**Ano3 (Anoctamin-3), Mus musculus**

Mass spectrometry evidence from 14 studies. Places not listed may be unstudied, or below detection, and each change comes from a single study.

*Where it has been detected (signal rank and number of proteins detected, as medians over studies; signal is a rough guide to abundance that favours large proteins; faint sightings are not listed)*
- forearm bone	rank 2000 of 6400 (1 study)
- subcutaneous white adipose tissue	rank 2800 of 6100 (1 study)
- femur	rank 2900 of 6200 (1 study)
- striatum	rank 3600 of 7800 (3 studies, 1900 to 3700)
- hippocampus	rank 3500 of 6500 (3 studies, 3000 to 4100)
- cerebral cortex	rank 4200 of 7900 (2 studies, 3500 to 4900)
- gonadal adipose tissue	rank 3900 of 6400 (1 study)
- brain	rank 4700 of 8100 (4 studies, 2500 to 5400)
- thalamus	rank 5000 of 8800 (1 study)
- prefrontal cortex	rank 4300 of 6400 (1 study)
- stomach	rank 5000 of 7700 (1 study)

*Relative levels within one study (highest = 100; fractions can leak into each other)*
- subcutaneous white adipose tissue 100, gonadal adipose tissue 73, bone marrow 48, brain 8

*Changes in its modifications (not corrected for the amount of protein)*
- S36 phosphorylation (A2AHL1): TrkC D240A;D242A knock-in vs wild type, in cortex of 4-6 week-old mice: 1.6× lower (n=4)
- S95 phosphorylation (A2AHL1): TrkC D240A;D242A knock-in vs wild type, in cortex of 4-6 week-old mice: 1.4× higher (n=4)